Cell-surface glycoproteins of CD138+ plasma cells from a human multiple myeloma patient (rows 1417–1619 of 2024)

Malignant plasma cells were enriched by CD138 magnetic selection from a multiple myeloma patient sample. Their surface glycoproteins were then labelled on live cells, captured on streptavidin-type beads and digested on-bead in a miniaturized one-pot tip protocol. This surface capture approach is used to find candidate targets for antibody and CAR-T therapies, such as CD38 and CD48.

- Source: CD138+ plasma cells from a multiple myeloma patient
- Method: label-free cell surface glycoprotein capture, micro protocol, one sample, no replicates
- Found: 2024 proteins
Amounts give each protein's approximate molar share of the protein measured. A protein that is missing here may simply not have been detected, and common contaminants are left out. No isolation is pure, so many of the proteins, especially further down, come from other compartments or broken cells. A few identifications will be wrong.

{"gene": "DIPK1A", "protein_name": "Divergent protein kinase domain 1A", "abundance (ppm)": 18, "annotated_in": "endoplasmic reticulum"}
{"gene": "SCYL1", "protein_name": "N-terminal kinase-like protein", "abundance (ppm)": 18, "annotated_in": "cytoplasm and cytoskeleton"}
{"gene": "UMPS", "protein_name": "Uridine 5'-monophosphate synthase", "abundance (ppm)": 18, "annotated_in": ""}
{"gene": "DNAJC30", "protein_name": "DnaJ homolog subfamily C member 30, mitochondrial", "abundance (ppm)": 18, "annotated_in": "mitochondrion"}
{"gene": "CXCR4", "protein_name": "C-X-C chemokine receptor type 4", "abundance (ppm)": 18, "annotated_in": "cell membrane and cell junction"}
{"gene": "LAMTOR1", "protein_name": "Ragulator complex protein LAMTOR1", "abundance (ppm)": 18, "annotated_in": "lysosome and late endosome membrane"}
{"gene": "CAD", "protein_name": "Multifunctional protein CAD", "abundance (ppm)": 18, "annotated_in": "cytoplasm and nucleus"}
{"gene": "TOR1B", "protein_name": "Torsin-1B", "abundance (ppm)": 18, "annotated_in": "endoplasmic reticulum and nucleus"}
{"gene": "CPOX", "protein_name": "Oxygen-dependent coproporphyrinogen-III oxidase, mitochondrial", "abundance (ppm)": 18, "annotated_in": "mitochondrion"}
{"gene": "FKBP4", "protein_name": "Peptidyl-prolyl cis-trans isomerase FKBP4", "abundance (ppm)": 18, "annotated_in": "cytoplasm and cytosol"}
{"gene": "PTPRJ", "protein_name": "Receptor-type tyrosine-protein phosphatase eta", "abundance (ppm)": 17, "annotated_in": "cell membrane and cell projection"}
{"gene": "VKORC1L1", "protein_name": "Vitamin K epoxide reductase complex subunit 1-like protein 1", "abundance (ppm)": 17, "annotated_in": "endoplasmic reticulum"}
{"gene": "POGLUT3", "protein_name": "Protein O-glucosyltransferase 3", "abundance (ppm)": 17, "annotated_in": "endoplasmic reticulum"}
{"gene": "GADD45GIP1", "protein_name": "Large ribosomal subunit protein mL64", "abundance (ppm)": 17, "annotated_in": "mitochondrion and nucleus"}
{"gene": "DDX6", "protein_name": "Probable ATP-dependent RNA helicase DDX6", "abundance (ppm)": 17, "annotated_in": "cytoplasm and p-body"}
{"gene": "MAVS", "protein_name": "Mitochondrial antiviral-signaling protein", "abundance (ppm)": 17, "annotated_in": "mitochondrion and peroxisome"}
{"gene": "NCBP1", "protein_name": "Nuclear cap-binding protein subunit 1", "abundance (ppm)": 17, "annotated_in": "nucleus and cytoplasm"}
{"gene": "ESYT2", "protein_name": "Extended synaptotagmin-2", "abundance (ppm)": 17, "annotated_in": "cell membrane and endoplasmic reticulum"}
{"gene": "LMBRD2", "protein_name": "G-protein coupled receptor-associated protein LMBRD2", "abundance (ppm)": 17, "annotated_in": "cell membrane"}
{"gene": "MRPL21", "protein_name": "Large ribosomal subunit protein bL21m", "abundance (ppm)": 17, "annotated_in": "mitochondrion"}
{"gene": "PTDSS1", "protein_name": "Phosphatidylserine synthase 1", "abundance (ppm)": 17, "annotated_in": "endoplasmic reticulum"}
{"gene": "MAGED2", "protein_name": "Melanoma-associated antigen D2", "abundance (ppm)": 17, "annotated_in": ""}
{"gene": "SLC30A9", "protein_name": "Proton-coupled zinc antiporter SLC30A9, mitochondrial", "abundance (ppm)": 17, "annotated_in": "mitochondrion and nucleus"}
{"gene": "SLC22A9", "protein_name": "Organic anion transporter 7", "abundance (ppm)": 17, "annotated_in": "basolateral cell membrane"}
{"gene": "PSMD12", "protein_name": "26S proteasome non-ATPase regulatory subunit 12", "abundance (ppm)": 17, "annotated_in": ""}
{"gene": "CSE1L", "protein_name": "Exportin-2", "abundance (ppm)": 17, "annotated_in": "cytoplasm and nucleus"}
{"gene": "SLC16A1", "protein_name": "Monocarboxylate transporter 1", "abundance (ppm)": 17, "annotated_in": "cell membrane and basolateral cell membrane"}
{"gene": "EIF2B4", "protein_name": "Translation initiation factor eIF2B subunit delta", "abundance (ppm)": 17, "annotated_in": "cytoplasm and cytosol"}
{"gene": "LANCL2", "protein_name": "LanC-like protein 2", "abundance (ppm)": 17, "annotated_in": "nucleus and cytoplasm"}
{"gene": "TUBG2/TUBG1", "protein_name": "Tubulin gamma-2 chain", "abundance (ppm)": 17, "annotated_in": "cytoplasm and cytoskeleton"}
{"gene": "DCAF8", "protein_name": "DDB1- and CUL4-associated factor 8", "abundance (ppm)": 17, "annotated_in": "nucleus and cytoplasm"}
{"gene": "ICMT", "protein_name": "Protein-S-isoprenylcysteine O-methyltransferase", "abundance (ppm)": 17, "annotated_in": "endoplasmic reticulum"}
{"gene": "PSMD1", "protein_name": "26S proteasome non-ATPase regulatory subunit 1", "abundance (ppm)": 17, "annotated_in": ""}
{"gene": "FCRL2", "protein_name": "Fc receptor-like protein 2", "abundance (ppm)": 17, "annotated_in": "cell membrane"}
{"gene": "RRP12", "protein_name": "RRP12-like protein", "abundance (ppm)": 17, "annotated_in": "nucleus and nucleolus"}
{"gene": "PLOD1", "protein_name": "Procollagen-lysine,2-oxoglutarate 5-dioxygenase 1", "abundance (ppm)": 17, "annotated_in": "rough endoplasmic reticulum membrane"}
{"gene": "ALG11", "protein_name": "GDP-Man:Man(3)GlcNAc(2)-PP-Dol alpha-1,2-mannosyltransferase", "abundance (ppm)": 17, "annotated_in": "endoplasmic reticulum"}
{"gene": "RTF1", "protein_name": "RNA polymerase-associated protein RTF1 homolog", "abundance (ppm)": 16, "annotated_in": "nucleus and nucleoplasm"}
{"gene": "COA7", "protein_name": "Cytochrome c oxidase assembly factor 7", "abundance (ppm)": 16, "annotated_in": "mitochondrion"}
{"gene": "MBTPS2", "protein_name": "Membrane-bound transcription factor site-2 protease", "abundance (ppm)": 16, "annotated_in": "membrane and cytoplasm"}
{"gene": "GLRX5", "protein_name": "Glutaredoxin-related protein 5, mitochondrial", "abundance (ppm)": 16, "annotated_in": "mitochondrion"}
{"gene": "ALDH5A1", "protein_name": "Succinate-semialdehyde dehydrogenase, mitochondrial", "abundance (ppm)": 16, "annotated_in": "mitochondrion"}
{"gene": "RAF1", "protein_name": "RAF proto-oncogene serine/threonine-protein kinase", "abundance (ppm)": 16, "annotated_in": "cytoplasm and cell membrane"}
{"gene": "FICD", "protein_name": "Protein adenylyltransferase FICD", "abundance (ppm)": 16, "annotated_in": "endoplasmic reticulum"}
{"gene": "PLXNA1", "protein_name": "Plexin-A1", "abundance (ppm)": 16, "annotated_in": "cell membrane"}
{"gene": "EIF3I", "protein_name": "Eukaryotic translation initiation factor 3 subunit I", "abundance (ppm)": 16, "annotated_in": "cytoplasm"}
{"gene": "MRPS5", "protein_name": "Small ribosomal subunit protein uS5m", "abundance (ppm)": 16, "annotated_in": "mitochondrion"}
{"gene": "F2RL3", "protein_name": "Proteinase-activated receptor 4", "abundance (ppm)": 16, "annotated_in": "cell membrane"}
{"gene": "SUCLA2", "protein_name": "Succinate--CoA ligase [ADP-forming] subunit beta, mitochondrial", "abundance (ppm)": 16, "annotated_in": "mitochondrion"}
{"gene": "CDS2", "protein_name": "Phosphatidate cytidylyltransferase 2", "abundance (ppm)": 16, "annotated_in": "endoplasmic reticulum"}
{"gene": "RMND1", "protein_name": "Required for meiotic nuclear division protein 1 homolog", "abundance (ppm)": 16, "annotated_in": "mitochondrion"}
{"gene": "SRRT", "protein_name": "Serrate RNA effector molecule homolog", "abundance (ppm)": 16, "annotated_in": "nucleus and nucleoplasm"}
{"gene": "CLPX", "protein_name": "ATP-dependent clpX-like chaperone, mitochondrial", "abundance (ppm)": 16, "annotated_in": "mitochondrion"}
{"gene": "PALS2", "protein_name": "Protein PALS2", "abundance (ppm)": 16, "annotated_in": "membrane"}
{"gene": "PIGW", "protein_name": "Glucosaminyl-phosphatidylinositol-acyltransferase PIGW", "abundance (ppm)": 16, "annotated_in": "endoplasmic reticulum"}
{"gene": "HNRNPH3", "protein_name": "Heterogeneous nuclear ribonucleoprotein H3", "abundance (ppm)": 16, "annotated_in": "nucleus"}
{"gene": "PNN", "protein_name": "Pinin", "abundance (ppm)": 16, "annotated_in": "nucleus and cell junction"}
{"gene": "HDAC2/HDAC1", "protein_name": "Histone deacetylase 2", "abundance (ppm)": 16, "annotated_in": "nucleus and cytoplasm"}
{"gene": "GTF2I", "protein_name": "General transcription factor II-I", "abundance (ppm)": 16, "annotated_in": "cytoplasm and nucleus"}
{"gene": "IFNAR2", "protein_name": "Interferon alpha/beta receptor 2", "abundance (ppm)": 16, "annotated_in": "cell membrane and secreted"}
{"gene": "DDB1", "protein_name": "DNA damage-binding protein 1", "abundance (ppm)": 16, "annotated_in": "cytoplasm and nucleus"}
{"gene": "UPF1", "protein_name": "Regulator of nonsense transcripts 1", "abundance (ppm)": 16, "annotated_in": "cytoplasm and p-body"}
{"gene": "SSRP1", "protein_name": "FACT complex subunit SSRP1", "abundance (ppm)": 16, "annotated_in": "nucleus and nucleolus"}
{"gene": "DHRS7B", "protein_name": "Dehydrogenase/reductase SDR family member 7B", "abundance (ppm)": 16, "annotated_in": "endoplasmic reticulum"}
{"gene": "UGT8", "protein_name": "2-hydroxyacylsphingosine 1-beta-galactosyltransferase", "abundance (ppm)": 15, "annotated_in": "membrane and endoplasmic reticulum"}
{"gene": "AP2A2", "protein_name": "AP-2 complex subunit alpha-2", "abundance (ppm)": 15, "annotated_in": "cell membrane and membrane"}
{"gene": "GPR89B/GPR89A", "protein_name": "Golgi pH regulator B", "abundance (ppm)": 15, "annotated_in": "Golgi"}
{"gene": "HACL1", "protein_name": "2-hydroxyacyl-CoA lyase 1", "abundance (ppm)": 15, "annotated_in": "peroxisome"}
{"gene": "EIF3D", "protein_name": "Eukaryotic translation initiation factor 3 subunit D", "abundance (ppm)": 15, "annotated_in": "cytoplasm"}
{"gene": "ITGB2", "protein_name": "Integrin beta-2", "abundance (ppm)": 15, "annotated_in": "cell membrane and membrane raft"}
{"gene": "KIAA2013", "protein_name": "Uncharacterized protein KIAA2013", "abundance (ppm)": 15, "annotated_in": "membrane"}
{"gene": "NAPA/NAPB", "protein_name": "Alpha-soluble NSF attachment protein", "abundance (ppm)": 15, "annotated_in": "cell membrane"}
{"gene": "EIF3L", "protein_name": "Eukaryotic translation initiation factor 3 subunit L", "abundance (ppm)": 15, "annotated_in": "cytoplasm"}
{"gene": "TRA2A", "protein_name": "Transformer-2 protein homolog alpha", "abundance (ppm)": 15, "annotated_in": "nucleus"}
{"gene": "PFAS", "protein_name": "Phosphoribosylformylglycinamidine synthase", "abundance (ppm)": 15, "annotated_in": "cytoplasm"}
{"gene": "DDX21", "protein_name": "Nucleolar RNA helicase 2", "abundance (ppm)": 15, "annotated_in": "nucleus and nucleolus"}
{"gene": "LAMC1", "protein_name": "Laminin subunit gamma-1", "abundance (ppm)": 15, "annotated_in": "secreted and extracellular space"}
{"gene": "SRC", "protein_name": "Proto-oncogene tyrosine-protein kinase Src", "abundance (ppm)": 15, "annotated_in": "cell membrane and mitochondrion"}
{"gene": "GYS1", "protein_name": "Glycogen [starch] synthase, muscle", "abundance (ppm)": 15, "annotated_in": ""}
{"gene": "ADAM22", "protein_name": "Disintegrin and metalloproteinase domain-containing protein 22", "abundance (ppm)": 15, "annotated_in": "cell membrane and cell projection"}
{"gene": "DNAJC1", "protein_name": "DnaJ homolog subfamily C member 1", "abundance (ppm)": 15, "annotated_in": "endoplasmic reticulum and nucleus"}
{"gene": "MTX3", "protein_name": "Metaxin-3", "abundance (ppm)": 15, "annotated_in": "mitochondrion"}
{"gene": "RAB2B", "protein_name": "Ras-related protein Rab-2B", "abundance (ppm)": 15, "annotated_in": "cell membrane and endoplasmic reticulum"}
{"gene": "PARP9", "protein_name": "Protein mono-ADP-ribosyltransferase PARP9", "abundance (ppm)": 15, "annotated_in": "cytoplasm and cytosol"}
{"gene": "TCTN3", "protein_name": "Tectonic-3", "abundance (ppm)": 15, "annotated_in": "membrane"}
{"gene": "NDUFAF1", "protein_name": "Complex I intermediate-associated protein 30, mitochondrial", "abundance (ppm)": 15, "annotated_in": "mitochondrion"}
{"gene": "EIF3K", "protein_name": "Eukaryotic translation initiation factor 3 subunit K", "abundance (ppm)": 15, "annotated_in": "nucleus and cytoplasm"}
{"gene": "ATRN", "protein_name": "Attractin", "abundance (ppm)": 15, "annotated_in": "cell membrane and secreted"}
{"gene": "SPTLC1", "protein_name": "Serine palmitoyltransferase 1", "abundance (ppm)": 15, "annotated_in": "endoplasmic reticulum"}
{"gene": "TUBB2B/TUBB2A", "protein_name": "Tubulin beta-2B chain", "abundance (ppm)": 15, "annotated_in": "cytoplasm and cytoskeleton"}
{"gene": "SEPTIN7", "protein_name": "Septin-7", "abundance (ppm)": 15, "annotated_in": "cytoplasm and chromosome"}
{"gene": "TMEM87B", "protein_name": "Transmembrane protein 87B", "abundance (ppm)": 15, "annotated_in": "Golgi"}
{"gene": "SART1", "protein_name": "U4/U6.U5 tri-snRNP-associated protein 1", "abundance (ppm)": 15, "annotated_in": "nucleus"}
{"gene": "G3BP1", "protein_name": "Ras GTPase-activating protein-binding protein 1", "abundance (ppm)": 15, "annotated_in": "cytoplasm and cytosol"}
{"gene": "POLR1C", "protein_name": "DNA-directed RNA polymerases I and III subunit RPAC1", "abundance (ppm)": 15, "annotated_in": "nucleus and nucleolus"}
{"gene": "GTF3C4", "protein_name": "General transcription factor 3C polypeptide 4", "abundance (ppm)": 14, "annotated_in": "nucleus"}
{"gene": "SAFB", "protein_name": "Scaffold attachment factor B1", "abundance (ppm)": 14, "annotated_in": "nucleus"}
{"gene": "SGPL1", "protein_name": "Sphingosine-1-phosphate lyase 1", "abundance (ppm)": 14, "annotated_in": "endoplasmic reticulum"}
{"gene": "NUP205", "protein_name": "Nuclear pore complex protein Nup205", "abundance (ppm)": 14, "annotated_in": "nucleus and nuclear pore complex"}
{"gene": "DDX18", "protein_name": "ATP-dependent RNA helicase DDX18", "abundance (ppm)": 14, "annotated_in": "nucleus and nucleolus"}
{"gene": "USP14", "protein_name": "Ubiquitin carboxyl-terminal hydrolase 14", "abundance (ppm)": 14, "annotated_in": "cytoplasm and cell membrane"}
{"gene": "SPTBN1", "protein_name": "Spectrin beta chain, non-erythrocytic 1", "abundance (ppm)": 14, "annotated_in": "cytoplasm and cytoskeleton"}
{"gene": "PDIA2", "protein_name": "Protein disulfide-isomerase A2", "abundance (ppm)": 14, "annotated_in": "endoplasmic reticulum"}
{"gene": "EIF4G1", "protein_name": "Eukaryotic translation initiation factor 4 gamma 1", "abundance (ppm)": 14, "annotated_in": "cytoplasm and nucleus"}
{"gene": "KIDINS220", "protein_name": "Kinase D-interacting substrate of 220 kDa", "abundance (ppm)": 14, "annotated_in": "membrane and late endosome"}
{"gene": "EIF3G", "protein_name": "Eukaryotic translation initiation factor 3 subunit G", "abundance (ppm)": 14, "annotated_in": "cytoplasm and nucleus"}
{"gene": "PURB", "protein_name": "Transcriptional regulator protein Pur-beta", "abundance (ppm)": 14, "annotated_in": "nucleus"}
{"gene": "ALDH2", "protein_name": "Aldehyde dehydrogenase, mitochondrial", "abundance (ppm)": 14, "annotated_in": "mitochondrion"}
{"gene": "CPSF3", "protein_name": "Cleavage and polyadenylation specificity factor subunit 3", "abundance (ppm)": 14, "annotated_in": "nucleus"}
{"gene": "ATP6AP1", "protein_name": "V-type proton ATPase subunit S1", "abundance (ppm)": 14, "annotated_in": "endoplasmic reticulum and cytoplasmic vesicle"}
{"gene": "POLDIP2", "protein_name": "Polymerase delta-interacting protein 2", "abundance (ppm)": 14, "annotated_in": "mitochondrion and nucleus"}
{"gene": "VPS4A", "protein_name": "Vacuolar protein sorting-associated protein 4A", "abundance (ppm)": 14, "annotated_in": "late endosome membrane and midbody"}
{"gene": "CEMIP2", "protein_name": "Cell surface hyaluronidase CEMIP2", "abundance (ppm)": 14, "annotated_in": "cell membrane"}
{"gene": "EPB41L1", "protein_name": "Band 4.1-like protein 1", "abundance (ppm)": 14, "annotated_in": "cytoplasm and cytoskeleton"}
{"gene": "GNE", "protein_name": "Bifunctional UDP-N-acetylglucosamine 2-epimerase/N-acetylmannosamine kinase", "abundance (ppm)": 14, "annotated_in": "cytoplasm and cytosol"}
{"gene": "SLC25A15", "protein_name": "Mitochondrial ornithine transporter 1", "abundance (ppm)": 14, "annotated_in": "mitochondrion"}
{"gene": "GK/GK3", "protein_name": "Glycerol kinase", "abundance (ppm)": 14, "annotated_in": "mitochondrion and nucleus"}
{"gene": "EIF2A", "protein_name": "Eukaryotic translation initiation factor 2A", "abundance (ppm)": 14, "annotated_in": ""}
{"gene": "AJAP1", "protein_name": "Adherens junction-associated protein 1", "abundance (ppm)": 14, "annotated_in": "basolateral cell membrane and apical cell membrane"}
{"gene": "CSTF2", "protein_name": "Cleavage stimulation factor subunit 2", "abundance (ppm)": 14, "annotated_in": "nucleus"}
{"gene": "LRPAP1", "protein_name": "Alpha-2-macroglobulin receptor-associated protein", "abundance (ppm)": 14, "annotated_in": "rough endoplasmic reticulum lumen and endoplasmic reticulum"}
{"gene": "NUP88", "protein_name": "Nuclear pore complex protein Nup88", "abundance (ppm)": 14, "annotated_in": "nucleus and nuclear pore complex"}
{"gene": "UBE4A", "protein_name": "Ubiquitin conjugation factor E4 A", "abundance (ppm)": 14, "annotated_in": "cytoplasm"}
{"gene": "MRPL15", "protein_name": "Large ribosomal subunit protein uL15m", "abundance (ppm)": 14, "annotated_in": "mitochondrion"}
{"gene": "SUPT16H", "protein_name": "FACT complex subunit SPT16", "abundance (ppm)": 14, "annotated_in": "nucleus and chromosome"}
{"gene": "HAGH", "protein_name": "Hydroxyacylglutathione hydrolase, mitochondrial", "abundance (ppm)": 14, "annotated_in": "mitochondrion and cytoplasm"}
{"gene": "NUP155", "protein_name": "Nuclear pore complex protein Nup155", "abundance (ppm)": 14, "annotated_in": "nucleus and nuclear pore complex"}
{"gene": "MYO6", "protein_name": "Unconventional myosin-VI", "abundance (ppm)": 14, "annotated_in": "Golgi and nucleus"}
{"gene": "STRAP", "protein_name": "Serine-threonine kinase receptor-associated protein", "abundance (ppm)": 13, "annotated_in": "cytoplasm and nucleus"}
{"gene": "LUC7L3", "protein_name": "Luc7-like protein 3", "abundance (ppm)": 13, "annotated_in": "nucleus"}
{"gene": "DCPS", "protein_name": "m7GpppX diphosphatase", "abundance (ppm)": 13, "annotated_in": "cytoplasm and nucleus"}
{"gene": "MMAA", "protein_name": "Methylmalonic aciduria type A protein, mitochondrial", "abundance (ppm)": 13, "annotated_in": "mitochondrion and cytoplasm"}
{"gene": "KIF16B", "protein_name": "Kinesin-like protein KIF16B", "abundance (ppm)": 13, "annotated_in": "cytoplasm and cytoskeleton"}
{"gene": "ACTR3", "protein_name": "Actin-related protein 3", "abundance (ppm)": 13, "annotated_in": "cytoplasm and cytoskeleton"}
{"gene": "CDK9", "protein_name": "Cyclin-dependent kinase 9", "abundance (ppm)": 13, "annotated_in": "nucleus and cytoplasm"}
{"gene": "ARHGAP45", "protein_name": "Rho GTPase-activating protein 45", "abundance (ppm)": 13, "annotated_in": "cytoplasm and cell projection"}
{"gene": "SEC23A", "protein_name": "Protein transport protein Sec23A", "abundance (ppm)": 13, "annotated_in": "cytoplasmic vesicle and copii-coated vesicle membrane"}
{"gene": "MRPS18B", "protein_name": "Small ribosomal subunit protein mS40", "abundance (ppm)": 13, "annotated_in": "mitochondrion"}
{"gene": "NGLY1", "protein_name": "Peptide-N(4)-(N-acetyl-beta-glucosaminyl)asparagine amidase", "abundance (ppm)": 13, "annotated_in": "cytoplasm"}
{"gene": "ASPH", "protein_name": "Aspartyl/asparaginyl beta-hydroxylase", "abundance (ppm)": 13, "annotated_in": "endoplasmic reticulum and sarcoplasmic reticulum membrane"}
{"gene": "SRSF1", "protein_name": "Serine/arginine-rich splicing factor 1", "abundance (ppm)": 13, "annotated_in": "cytoplasm and nucleus"}
{"gene": "PLEC", "protein_name": "Plectin", "abundance (ppm)": 13, "annotated_in": "cytoplasm and cytoskeleton"}
{"gene": "TPD52", "protein_name": "Tumor protein D52", "abundance (ppm)": 13, "annotated_in": ""}
{"gene": "PSMD2", "protein_name": "26S proteasome non-ATPase regulatory subunit 2", "abundance (ppm)": 13, "annotated_in": ""}
{"gene": "SEMA7A", "protein_name": "Semaphorin-7A", "abundance (ppm)": 13, "annotated_in": "cell membrane"}
{"gene": "DOCK8", "protein_name": "Dedicator of cytokinesis protein 8", "abundance (ppm)": 13, "annotated_in": "cytoplasm and cell membrane"}
{"gene": "CNDP2", "protein_name": "Cytosolic non-specific dipeptidase", "abundance (ppm)": 13, "annotated_in": "cytoplasm"}
{"gene": "ATP7A", "protein_name": "Copper-transporting ATPase 1", "abundance (ppm)": 13, "annotated_in": "Golgi and cell membrane"}
{"gene": "ATP2B1", "protein_name": "Plasma membrane calcium-transporting ATPase 1", "abundance (ppm)": 13, "annotated_in": "cell membrane and basolateral cell membrane"}
{"gene": "WARS1", "protein_name": "Tryptophan--tRNA ligase, cytoplasmic", "abundance (ppm)": 13, "annotated_in": "cytoplasm"}
{"gene": "ZRANB2", "protein_name": "Zinc finger Ran-binding domain-containing protein 2", "abundance (ppm)": 13, "annotated_in": "nucleus"}
{"gene": "FKBP5", "protein_name": "Peptidyl-prolyl cis-trans isomerase FKBP5", "abundance (ppm)": 13, "annotated_in": "cytoplasm and nucleus"}
{"gene": "RARS2", "protein_name": "Probable arginine--tRNA ligase, mitochondrial", "abundance (ppm)": 13, "annotated_in": "mitochondrion"}
{"gene": "PSMD7", "protein_name": "26S proteasome non-ATPase regulatory subunit 7", "abundance (ppm)": 13, "annotated_in": ""}
{"gene": "RAB35", "protein_name": "Ras-related protein Rab-35", "abundance (ppm)": 13, "annotated_in": "cell membrane and membrane"}
{"gene": "PYCR3", "protein_name": "Pyrroline-5-carboxylate reductase 3", "abundance (ppm)": 12, "annotated_in": "cytoplasm"}
{"gene": "ACIN1", "protein_name": "Apoptotic chromatin condensation inducer in the nucleus", "abundance (ppm)": 12, "annotated_in": "nucleus and nucleoplasm"}
{"gene": "ABHD11", "protein_name": "sn-1-specific diacylglycerol lipase ABHD11", "abundance (ppm)": 12, "annotated_in": "mitochondrion"}
{"gene": "TSFM", "protein_name": "Elongation factor Ts, mitochondrial", "abundance (ppm)": 12, "annotated_in": "mitochondrion"}
{"gene": "ABCD3", "protein_name": "ATP-binding cassette sub-family D member 3", "abundance (ppm)": 12, "annotated_in": "peroxisome"}
{"gene": "PRKAR2A/PRKAR2B", "protein_name": "cAMP-dependent protein kinase type II-alpha regulatory subunit", "abundance (ppm)": 12, "annotated_in": "cytoplasm and cell membrane"}
{"gene": "PLD4", "protein_name": "5'-3' exonuclease PLD4", "abundance (ppm)": 12, "annotated_in": "endoplasmic reticulum and Golgi"}
{"gene": "FKBP7", "protein_name": "Peptidyl-prolyl cis-trans isomerase FKBP7", "abundance (ppm)": 12, "annotated_in": "endoplasmic reticulum"}
{"gene": "MAN1C1", "protein_name": "Mannosyl-oligosaccharide 1,2-alpha-mannosidase IC", "abundance (ppm)": 12, "annotated_in": "Golgi"}
{"gene": "VAC14", "protein_name": "Protein VAC14 homolog", "abundance (ppm)": 12, "annotated_in": "endosome membrane and microsome membrane"}
{"gene": "STIP1", "protein_name": "Stress-induced-phosphoprotein 1", "abundance (ppm)": 12, "annotated_in": "cytoplasm and nucleus"}
{"gene": "FUCA1", "protein_name": "Tissue alpha-L-fucosidase", "abundance (ppm)": 12, "annotated_in": "lysosome"}
{"gene": "PRKCB", "protein_name": "Protein kinase C beta type", "abundance (ppm)": 12, "annotated_in": "cytoplasm and nucleus"}
{"gene": "STEAP3", "protein_name": "Metalloreductase STEAP3", "abundance (ppm)": 12, "annotated_in": "endosome membrane"}
{"gene": "IL27RA", "protein_name": "Interleukin-27 receptor subunit alpha", "abundance (ppm)": 12, "annotated_in": "membrane"}
{"gene": "GALNT7", "protein_name": "N-acetylgalactosaminyltransferase 7", "abundance (ppm)": 12, "annotated_in": "Golgi"}
{"gene": "FIP1L1", "protein_name": "Pre-mRNA 3'-end-processing factor FIP1", "abundance (ppm)": 12, "annotated_in": "nucleus"}
{"gene": "CHD4/CHD5", "protein_name": "Chromodomain-helicase-DNA-binding protein 4", "abundance (ppm)": 11, "annotated_in": "nucleus and cytoplasm"}
{"gene": "UCHL5", "protein_name": "Ubiquitin carboxyl-terminal hydrolase isozyme L5", "abundance (ppm)": 11, "annotated_in": "cytoplasm and nucleus"}
{"gene": "SEL1L3", "protein_name": "Protein sel-1 homolog 3", "abundance (ppm)": 11, "annotated_in": "membrane"}
{"gene": "PEX11B", "protein_name": "Peroxisomal membrane protein 11B", "abundance (ppm)": 11, "annotated_in": "peroxisome"}
{"gene": "PLIN3", "protein_name": "Perilipin-3", "abundance (ppm)": 11, "annotated_in": "lipid droplet and endosome membrane"}
{"gene": "MFN1", "protein_name": "Mitofusin-1", "abundance (ppm)": 11, "annotated_in": "mitochondrion and cytoplasm"}
{"gene": "LRRC8C", "protein_name": "Volume-regulated anion channel subunit LRRC8C", "abundance (ppm)": 11, "annotated_in": "cell membrane and endoplasmic reticulum"}
{"gene": "MMUT", "protein_name": "Methylmalonyl-CoA mutase, mitochondrial", "abundance (ppm)": 11, "annotated_in": "mitochondrion and cytoplasm"}
{"gene": "ALDH3A2", "protein_name": "Aldehyde dehydrogenase family 3 member A2", "abundance (ppm)": 11, "annotated_in": "microsome membrane and endoplasmic reticulum"}
{"gene": "RIOX2", "protein_name": "Ribosomal oxygenase 2", "abundance (ppm)": 11, "annotated_in": "nucleus and nucleolus"}
{"gene": "PMVK", "protein_name": "Phosphomevalonate kinase", "abundance (ppm)": 11, "annotated_in": "cytoplasm and cytosol"}
{"gene": "MRPL13", "protein_name": "Large ribosomal subunit protein uL13m", "abundance (ppm)": 11, "annotated_in": "mitochondrion"}
{"gene": "C2CD5", "protein_name": "C2 domain-containing protein 5", "abundance (ppm)": 11, "annotated_in": "cytoplasmic vesicle membrane and cytoplasm"}
{"gene": "NT5C3A", "protein_name": "Cytosolic 5'-nucleotidase 3A", "abundance (ppm)": 11, "annotated_in": "cytoplasm and endoplasmic reticulum"}
{"gene": "CPSF4", "protein_name": "Cleavage and polyadenylation specificity factor subunit 4", "abundance (ppm)": 11, "annotated_in": "nucleus"}
{"gene": "GALNT1", "protein_name": "Polypeptide N-acetylgalactosaminyltransferase 1", "abundance (ppm)": 11, "annotated_in": "Golgi and secreted"}
{"gene": "EZR", "protein_name": "Ezrin", "abundance (ppm)": 11, "annotated_in": "apical cell membrane and cell projection"}
{"gene": "LARP1", "protein_name": "La-related protein 1", "abundance (ppm)": 11, "annotated_in": "cytoplasm and cytoplasmic granule"}
{"gene": "HARS2", "protein_name": "Histidine--tRNA ligase, mitochondrial", "abundance (ppm)": 11, "annotated_in": "mitochondrion"}
{"gene": "PSMC4", "protein_name": "26S proteasome regulatory subunit 6B", "abundance (ppm)": 11, "annotated_in": "cytoplasm and nucleus"}
{"gene": "SLC9A6", "protein_name": "Sodium/hydrogen exchanger 6", "abundance (ppm)": 11, "annotated_in": "endosome membrane and recycling endosome membrane"}
{"gene": "SNRNP40", "protein_name": "U5 small nuclear ribonucleoprotein 40 kDa protein", "abundance (ppm)": 11, "annotated_in": "nucleus"}
{"gene": "RANBP6", "protein_name": "Ran-binding protein 6", "abundance (ppm)": 11, "annotated_in": "cytoplasm and nucleus"}
{"gene": "XRN2", "protein_name": "5'-3' exoribonuclease 2", "abundance (ppm)": 11, "annotated_in": "nucleus and nucleolus"}
{"gene": "USP5/USP13", "protein_name": "Ubiquitin carboxyl-terminal hydrolase 5", "abundance (ppm)": 11, "annotated_in": "cytoplasm and stress granule"}
{"gene": "RAD23A/RAD23B", "protein_name": "UV excision repair protein RAD23 homolog A", "abundance (ppm)": 11, "annotated_in": "nucleus"}
{"gene": "PRORP", "protein_name": "Mitochondrial ribonuclease P catalytic subunit", "abundance (ppm)": 11, "annotated_in": "mitochondrion"}
{"gene": "ACSS1", "protein_name": "Acetyl-coenzyme A synthetase 2-like, mitochondrial", "abundance (ppm)": 11, "annotated_in": "mitochondrion"}
{"gene": "B3GALT6", "protein_name": "Beta-1,3-galactosyltransferase 6", "abundance (ppm)": 11, "annotated_in": "Golgi"}
{"gene": "FNDC3A", "protein_name": "Fibronectin type-III domain-containing protein 3A", "abundance (ppm)": 11, "annotated_in": "Golgi"}
{"gene": "RPRD1B", "protein_name": "Regulation of nuclear pre-mRNA domain-containing protein 1B", "abundance (ppm)": 11, "annotated_in": "nucleus"}